# HexCer 42:0;O3

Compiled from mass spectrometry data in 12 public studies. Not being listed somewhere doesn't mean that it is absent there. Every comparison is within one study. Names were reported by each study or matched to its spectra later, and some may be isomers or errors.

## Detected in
  liver (Mus musculus); 2 studies
  whole body (Haemonchus contortus); 1 study
  tongue (Homo sapiens); 1 study
  HCT116 cells (Homo sapiens); 1 study
  A375 cells (Homo sapiens); 1 study
  HT-29 spheroids (Homo sapiens); 1 study
  MIA PaCa-2 cells (Homo sapiens); 1 study
  RCC4 cells (Homo sapiens); 1 study
  adrenal gland (Mus musculus); 1 study
  ear skin (Mus musculus); 1 study
  feces (Mus musculus); 1 study
  small intestine (Mus musculus); 1 study
  optic nerve (Mus musculus); 1 study
  blood plasma (Rattus norvegicus); 1 study
  hippocampus (Rattus norvegicus); 1 study
  kidney (Rattus norvegicus); 1 study
  liver (Rattus norvegicus); 1 study

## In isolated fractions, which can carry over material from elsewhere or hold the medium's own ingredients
  skeletal muscle, mitochondria (Mus musculus); 1 study

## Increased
  outer layer of 3D spheroid vs 2D monolayer — human HCT 116 colon carcinoma cells — 2.5-fold (n=4)